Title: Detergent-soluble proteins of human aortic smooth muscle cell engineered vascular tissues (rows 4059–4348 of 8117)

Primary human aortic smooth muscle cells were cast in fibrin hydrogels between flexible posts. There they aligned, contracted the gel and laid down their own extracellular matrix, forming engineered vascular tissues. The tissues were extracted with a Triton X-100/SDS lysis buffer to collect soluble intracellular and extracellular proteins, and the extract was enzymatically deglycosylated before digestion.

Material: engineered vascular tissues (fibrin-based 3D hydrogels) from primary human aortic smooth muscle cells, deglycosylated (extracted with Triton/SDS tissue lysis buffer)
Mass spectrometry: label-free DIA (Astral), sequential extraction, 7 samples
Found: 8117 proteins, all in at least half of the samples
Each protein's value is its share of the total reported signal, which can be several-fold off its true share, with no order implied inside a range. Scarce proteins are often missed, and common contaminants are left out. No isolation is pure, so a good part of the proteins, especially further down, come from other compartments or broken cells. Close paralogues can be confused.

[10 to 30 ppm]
ACBD6 [Q9BR61]: known location: cytoplasm and nucleus; ADNP [Q9H2P0]: known location: nucleus and chromosome; ADO [Q96SZ5]; ADSS1 [Q8N142]: known location: cytoplasm; AGPAT1 [Q99943]: known location: endoplasmic reticulum; AGPAT3 [Q9NRZ7]: known location: endoplasmic reticulum and nucleus; AGPAT5 [Q9NUQ2]: known location: endoplasmic reticulum and nucleus; ALDH1A3 [P47895]: known location: cytoplasm; ALKBH5 [Q6P6C2]: known location: nucleus; ANKMY2 [Q8IV38]: known location: cell projection and cilium; AP4S1 [Q3ZBB6]: known location: Golgi; APOD [P05090]: known location: secreted; ARAP3 [Q8WWN8]: known location: cytoplasm and cytoskeleton; ARFIP2 [P53365]: known location: Golgi; ARHGAP29 [Q52LW3]; ARHGEF17 [Q96PE2]; ARK2N [Q96B23]: known location: nucleus.
ARMC6 [Q6NXE6]; ASH2L [Q9UBL3]: known location: nucleus; ATE1 [O95260]: known location: nucleus and cytoplasm; ATG4B [Q9Y4P1]: known location: cytoplasm and cytosol; ATP6AP2 [O75787]: known location: endoplasmic reticulum and lysosome; ATP6V0A2 [Q9Y487]: known location: cell membrane and endosome membrane; ATP7A [Q04656]: known location: Golgi and cell membrane; ATRX [P46100]: known location: nucleus and chromosome; BAG1 [Q99933]: known location: nucleus and cytoplasm; BAG5 [Q9UL15]; BARGIN [Q6ZT62]: known location: cell membrane and cytoplasm; BCL10 [O95999]: known location: cytoplasm and perinuclear region; BCR [P11274]: known location: postsynaptic density and cell projection; BORCS7 [Q96B45]: known location: lysosome; BORCS8 [Q96FH0]: known location: lysosome; BRI3 [O95415]: known location: lysosome and cytoplasm; C2orf49 [Q9BVC5]: known location: nucleus.
CA5B [Q9Y2D0]: known location: mitochondrion; CCDC9 [Q9Y3X0]; CD320 [Q9NPF0]: known location: cell membrane; CDC42EP4 [Q9H3Q1]: known location: endomembrane system and cytoplasm; CDK13 [Q14004]: known location: nucleus; CDKN2AIP [Q9NXV6]: known location: nucleus and nucleoplasm; CDS2 [O95674]: known location: endoplasmic reticulum; CERS2 [Q96G23]: known location: endoplasmic reticulum; CGGBP1 [Q9UFW8]: known location: nucleus; CHCHD4 [Q8N4Q1]: known location: mitochondrion; CHMP6 [Q96FZ7]: known location: endomembrane system and endosome membrane; CHMP7 [Q8WUX9]: known location: cytoplasm and nucleus; CLASP2 [O75122]: known location: cytoplasm and cytoskeleton; CLSTN1 [O94985]: known location: postsynaptic cell membrane and endoplasmic reticulum; COA7 [Q96BR5]: known location: mitochondrion; COMMD7 [Q86VX2]: known location: cytoplasmic vesicle; COX19 [Q49B96]: known location: cytoplasm and cytosol.
CPSF2 [Q9P2I0]: known location: nucleus; CROT [Q9UKG9]: known location: peroxisome; CSGALNACT2 [Q8N6G5]: known location: Golgi; CSNK1D [P35508]: known location: cytoplasm and nucleus; CSRP2 [Q16527]: known location: nucleus; CST1 [P01037]: known location: secreted; CST4 [P01036]: known location: secreted; CTDP1 [Q9Y5B0]: known location: nucleus and cytoplasm; CTPS2 [Q9NRF8]; CWF19L1 [Q69YN2]; CXCL1 [P09341]: known location: secreted; CYP1B1 [Q16678]: known location: endoplasmic reticulum and microsome membrane; DCAKD [Q8WVC6]; DCK [P27707]: known location: nucleus; DCUN1D3 [Q5E9V1]: known location: cell membrane and cytoplasm; DDX18 [Q9NVP1]: known location: nucleus and nucleolus; DDX47 [Q9H0S4]: known location: nucleus and nucleolus.
DHTKD1 [Q96HY7]: known location: mitochondrion; DIDO1 [Q9BTC0]: known location: cytoplasm and nucleus; DIS3L2 [Q8IYB7]: known location: cytoplasm and p-body; DNAAF10 [Q96MX6]: known location: dynein axonemal particle; DNAAF5 [Q86Y56]: known location: cytoplasm and dynein axonemal particle; DNAJC2 [Q99543]: known location: nucleus and cytoplasm; DNAJC25 [Q9H1X3]: known location: membrane; DOCK6 [Q96HP0]: known location: cytoplasm and perinuclear region; DPY19L1 [Q2PZI1]: known location: endoplasmic reticulum; DTNBP1 [Q96EV8]: known location: cytoplasm and cytoplasmic vesicle membrane; EHBP1 [Q8NDI1]: known location: cytoplasm and membrane; ELAC2 [Q9BQ52]: known location: mitochondrion and nucleus; EMC10 [Q5UCC4]: known location: endoplasmic reticulum and secreted; EMG1 [Q92979]: known location: nucleus and nucleolus; EPB41 [P11171]: known location: cytoplasm and cytoskeleton; EPG5 [Q9HCE0]: known location: cytoplasm and perinuclear region; ERI1 [Q8IV48]: known location: cytoplasm and nucleus.
EXOSC4 [Q9NPD3]: known location: cytoplasm and nucleus; EXOSC9 [Q06265]: known location: cytoplasm and nucleus; F11R [Q9Y624]: known location: cell junction and tight junction; F2R [P25116]: known location: cell membrane; FADD [Q13158]: known location: cytoplasm; FAM120C [Q9NX05]; FAM136A [Q96C01]; FAM20A [Q96MK3]: known location: secreted and Golgi; FAM20C [Q8IXL6]: known location: Golgi and secreted; FCHO2 [Q0JRZ9]: known location: membrane and clathrin-coated pit; FCSK [Q8N0W3]; FGD4 [Q96M96]: known location: cytoplasm and cytoskeleton; FIP1L1 [Q6UN15]: known location: nucleus; FXN [Q16595]: known location: mitochondrion and cytoplasm; FZD6 [O60353]: known location: membrane and cell membrane; FZD7 [O75084]: known location: cell membrane and endosome membrane; GABPA [Q06546]: known location: nucleus.
GADD45GIP1 [Q8TAE8]: known location: mitochondrion and nucleus; GET4 [Q7L5D6]: known location: cytoplasm and cytosol; GNPAT [O15228]: known location: peroxisome; GOLGA1 [Q92805]: known location: Golgi and cytoplasmic vesicle; GOLM1 [Q8NBJ4]: known location: Golgi; GPD1L [Q8N335]: known location: cytoplasm; GPR107 [Q5VW38]: known location: cell membrane and Golgi; GRAMD1A [Q96CP6]: known location: endoplasmic reticulum and cell membrane; GRK2 [P25098]: known location: cytoplasm and cell membrane; GSTT1 [P30711]: known location: cytoplasm; GTPBP4 [Q9BZE4]: known location: nucleus and nucleolus; GUSB [P08236]: known location: lysosome; HAX1 [O00165]: known location: mitochondrion and endoplasmic reticulum; HDAC6 [Q9UBN7]: known location: cytoplasm and cytoskeleton; HDAC7 [Q8WUI4]: known location: nucleus and cytoplasm; HECTD3 [Q5T447]: known location: cytoplasm and perinuclear region; HFE [Q30201]: known location: cell membrane.
HIP1 [O00291]: known location: cytoplasm and nucleus; HLA-F [P30511]: known location: cell membrane and early endosome membrane; HVCN1 [Q96D96]: known location: cell membrane and apical cell membrane; INPP5K [Q9BT40]: known location: endoplasmic reticulum and cytoplasm; INTS3 [Q68E01]: known location: nucleus and cytoplasm; IRAK4 [Q9NWZ3]: known location: cytoplasm; ISYNA1 [Q9NPH2]: known location: cytoplasm; JUN [O77627]: known location: nucleus; JUND [P17535]: known location: nucleus; KLHL22 [Q53GT1]: known location: cytoplasm and cytosol; KTI12 [Q96EK9]; L2HGDH [Q9H9P8]: known location: mitochondrion; LAMA1 [P25391]: known location: secreted and extracellular space; LARP4 [Q71RC2]: known location: cytoplasm and stress granule; LARP6 [Q9BRS8]: known location: cytoplasm and nucleus; LDLRAP1 [Q5SW96]: known location: cytoplasm; LGALS7 [P47929]: known location: cytoplasm and nucleus.
LIMCH1 [Q9UPQ0]: known location: cytoplasm and cytoskeleton; LIMD1 [Q9UGP4]: known location: cytoplasm and nucleus; LMF1 [Q96S06]: known location: endoplasmic reticulum; LOXL3 [P58215]: known location: secreted and extracellular space; LSM14A [Q8ND56]: known location: cytoplasm and p-body; MAPK7 [Q13164]: known location: cytoplasm and nucleus; MARK3 [P27448]: known location: cell membrane and cell projection; MCM2 [P49736]: known location: nucleus and chromosome; MDFIC [Q9P1T7]: known location: nucleus and nucleolus; MEGF6 [O75095]: known location: secreted; METTL3 [Q86U44]: known location: nucleus and cytoplasm; MFAP1 [P55081]: known location: nucleus; MICU2 [Q8IYU8]: known location: mitochondrion; MLST8 [Q9BVC4]: known location: lysosome and cytoplasm; MON1B [Q7L1V2]; MPP1 [Q00013]: known location: cell membrane and cell projection; MRPL27 [Q9P0M9]: known location: mitochondrion.
MRPS14 [O60783]: known location: mitochondrion; MRPS30 [Q9NP92]: known location: mitochondrion; MSH2 [P43246]: known location: nucleus and chromosome; MSTO1 [Q9BUK6]: known location: mitochondrion and cytoplasm; MTHFS [P49914]: known location: cytoplasm; MTPAP [Q9NVV4]: known location: cytoplasm and mitochondrion; MVB12A [Q96EY5]: known location: cytoplasm and nucleus; MZT2B [Q6NZ67]: known location: cytoplasm and cytoskeleton; NAA30 [Q147X3]: known location: cytoplasm and nucleus; NAGPA [Q9UK23]: known location: Golgi; NAT1 [P18440]: known location: cytoplasm; NBN [O60934]: known location: nucleus and chromosome; NDE1 [Q9NXR1]: known location: cytoplasm and cytoskeleton; NDUFAF5 [Q5TEU4]: known location: mitochondrion; NF2 [P35240]: known location: cell projection and filopodium membrane; NFKBIB [Q15653]: known location: cytoplasm and nucleus; NIFK [Q9BYG3]: known location: nucleus and nucleolus.
NKIRAS2 [Q9NYR9]: known location: cytoplasm; NOB1 [Q9ULX3]: known location: nucleus; NUDT1 [P36639]: known location: cytoplasm and cytosol; NUP107 [P57740]: known location: nucleus and nuclear pore complex; NUP35 [Q8NFH5]: known location: nucleus and nuclear pore complex; OAS2 [P29728]: known location: cytoplasm and perinuclear region; OPLAH [O14841]: known location: cytoplasm and cytosol; P4HA3 [Q7Z4N8]: known location: endoplasmic reticulum; PAF1 [Q2KJ14]: known location: nucleus; PANX1 [Q96RD7]: known location: cell membrane and endoplasmic reticulum; PARN [O95453]: known location: nucleus and cytoplasm; PARS2 [Q7L3T8]: known location: mitochondrion; PCID2 [Q5JVF3]: known location: cytoplasm and nucleus; PCM1 [Q15154]: known location: cytoplasm and cytoskeleton; PCMTD1 [A2VDP2]: known location: cytoplasm and membrane; PDK1 [Q15118]: known location: mitochondrion; PDS5B [Q9NTI5]: known location: nucleus.
PEDS1 [A5PLL7]: known location: endoplasmic reticulum; PHAF1 [Q9BSU1]: known location: cytoplasm and preautophagosomal structure; PHAX [Q9H814]: known location: nucleus and nucleoplasm; PIH1D1 [Q9NWS0]: known location: nucleus; PIK3C2A [O00443]: known location: cell membrane and cytoplasmic vesicle; PIP5K1C [O60331]: known location: cell membrane and endomembrane system; PITPNM1 [O00562]: known location: cytoplasm and Golgi; PLA2R1 [Q13018]: known location: cell membrane and secreted; PLCB3 [Q01970]: known location: cytoplasm and membrane; PLEKHA3 [Q9HB20]: known location: Golgi; PLXND1 [Q9Y4D7]: known location: cell membrane and cell projection; PMF1 [Q6P1K2]: known location: nucleus and chromosome; POLDIP3 [Q9BY77]: known location: nucleus and cytoplasm; POMGNT1 [Q8WZA1]: known location: Golgi; POP4 [O95707]: known location: nucleus and nucleolus; PPM1M [Q96MI6]: known location: nucleus; PQBP1 [O60828]: known location: nucleus and cytoplasmic granule.
PRSS23 [O95084]: known location: secreted; PSEN1 [P49768]: known location: endoplasmic reticulum and Golgi; PSIP1 [O75475]: known location: nucleus; PTGES [O14684]: known location: membrane and cytoplasm; PTPRM [P28827]: known location: cell membrane; PYM1 [Q9BRP8]: known location: cytoplasm and nucleus; RAB12 [Q6IQ22]: known location: recycling endosome membrane and lysosome; RABGAP1L [Q5R372]: known location: cytoplasmic vesicle and early endosome; RAD21 [O60216]: known location: nucleus and chromosome; RAP2C [Q08DI5]: known location: cytoplasm and recycling endosome membrane; RDH13 [Q8NBN7]: known location: mitochondrion; RERE [Q9P2R6]: known location: nucleus; RNF40 [O75150]: known location: nucleus; RSF1 [Q96T23]: known location: nucleus; RTN4IP1 [Q8WWV3]: known location: mitochondrion; SBF1 [O95248]: known location: cytoplasm and perinuclear region; SCARA3 [Q6AZY7]: known location: endoplasmic reticulum and Golgi.
SCD [O00767]: known location: endoplasmic reticulum; SEMA5A [Q13591]: known location: membrane; SEPHS2 [Q99611]; SESTD1 [Q86VW0]; SETD3 [Q86TU7]: known location: cytoplasm and nucleus; SGCD [Q92629]: known location: cell membrane and sarcolemma; SGPL1 [O95470]: known location: endoplasmic reticulum; SH3BP4 [Q9P0V3]: known location: membrane and clathrin-coated pit; SIK3 [Q9Y2K2]: known location: cytoplasm; SLC38A10 [Q9HBR0]: known location: membrane; SLC49A4 [Q96SL1]: known location: lysosome; SLC9A7 [Q96T83]: known location: Golgi and recycling endosome membrane; SMARCB1 [Q12824]: known location: nucleus; SMURF2 [Q9HAU4]: known location: nucleus and cytoplasm; SNCA [P37840]: known location: cytoplasm and membrane; SNF8 [Q96H20]: known location: cytoplasm and endosome membrane; SNX15 [Q9NRS6]: known location: cytoplasm and membrane.
SOAT1 [P35610]: known location: endoplasmic reticulum; SPPL2B [Q8TCT7]: known location: cell membrane and Golgi; SPRING1 [Q9H741]: known location: Golgi; SRBD1 [Q8N5C6]; SRPK1 [Q96SB4]: known location: cytoplasm and nucleus; STAG1 [Q8WVM7]: known location: nucleus and chromosome; STBD1 [O95210]: known location: preautophagosomal structure membrane and endoplasmic reticulum; STK38L [Q9Y2H1]: known location: cytoplasm and cytoskeleton; STS [P08842]: known location: cytoplasmic vesicle and secretory vesicle; STX6 [O43752]: known location: Golgi and recycling endosome membrane; SUOX [P51687]: known location: mitochondrion; SYNM [O15061]: known location: cytoplasm and cytoskeleton; TACC1 [O75410]: known location: cytoplasm and nucleus; TANK [Q92844]: known location: cytoplasm; TBC1D10B [Q4KMP7]: known location: cytoplasm and cell membrane; TBC1D22A [Q8WUA7]; TBL1X [O60907]: known location: nucleus.
TERF2IP [Q9NYB0]: known location: nucleus and cytoplasm; TEX2 [Q8IWB9]: known location: endoplasmic reticulum and nucleus; TFB1M [Q8WVM0]: known location: mitochondrion; TGFB2 [P61812]: known location: secreted and extracellular space; THEM6 [Q8WUY1]: known location: secreted; TIMM23 [O14925]: known location: mitochondrion; TLR3 [O15455]: known location: endoplasmic reticulum and endosome membrane; TNPO3 [Q9Y5L0]: known location: nucleus and cytoplasm; TPRKB [Q9Y3C4]: known location: cytoplasm and cytosol; TRAPPC12 [Q8WVT3]: known location: endoplasmic reticulum and nucleus; TRIAP1 [O43715]: known location: mitochondrion; TSC22D2 [O75157]; TSC22D4 [Q9Y3Q8]: known location: nucleus and cytoplasm; UBE2G1 [P62253]; UBP1 [Q9NZI7]: known location: nucleus; UBTD2 [Q8WUN7]: known location: cytoplasm; UFSP2 [Q9NUQ7]: known location: endoplasmic reticulum and cytoplasm.
USF1 [P22415]: known location: nucleus; USF2 [Q15853]: known location: nucleus; USP19 [O94966]: known location: endoplasmic reticulum; USP8 [P40818]: known location: cytoplasm and nucleus; UST [Q9Y2C2]: known location: Golgi; VPS37C [A5D8V6]: known location: late endosome membrane; VRK2 [Q86Y07]: known location: cytoplasm and endoplasmic reticulum; VTI1A [Q96AJ9]: known location: cytoplasmic vesicle and Golgi; WARS2 [Q9UGM6]: known location: mitochondrion; WASHC2C [Q9Y4E1]: known location: early endosome membrane and cell membrane; WDR37 [Q9Y2I8]: known location: cytoplasm and nucleus; WDR55 [Q9H6Y2]: known location: nucleus and nucleolus; WDR70 [Q9NW82]; YTHDC1 [Q96MU7]: known location: nucleus; ZC2HC1A [Q96GY0]; ZC3H7B [Q9UGR2]: known location: nucleus; ZFP36L1 [Q07352]: known location: nucleus and cytoplasm.
ZMIZ1 [Q9ULJ6]: known location: nucleus and nucleoplasm.